MCCC2, methylcrotonoyl-CoA carboxylase 2 (beta), Equus caballus

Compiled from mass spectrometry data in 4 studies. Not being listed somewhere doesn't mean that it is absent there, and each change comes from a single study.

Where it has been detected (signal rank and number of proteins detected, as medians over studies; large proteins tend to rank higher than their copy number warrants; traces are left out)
left ventricle [#680 of 3600 (2 studies, 530 to 830)]
right atrium [#730 of 3900 (2 studies, 570 to 880)]
right ventricle [#820 of 4600 (1 study)]
left atrium [#860 of 3100 (3 studies, 610 to 1000)]
deep digital flexor tendon [#2300 of 3900 (1 study)]
superficial digital flexor tendon [#2900 of 4600 (1 study)]